## Burkholderia cenocepacia BCAL1033 – Exported protein

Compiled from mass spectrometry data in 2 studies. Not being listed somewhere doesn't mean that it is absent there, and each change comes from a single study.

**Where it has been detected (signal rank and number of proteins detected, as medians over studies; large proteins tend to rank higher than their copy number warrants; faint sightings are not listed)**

cultured cells — rank 400 of 2200 (2 studies, 280 to 530)

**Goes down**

pglL deletion vs wild type [Burkholderia cenocepacia K56-2 whole cells grown in LB]: 1.5× (n=5)
pglL and OGC double deletion vs wild type [Burkholderia cenocepacia K56-2 whole cells grown in LB]: 1.5× (n=5)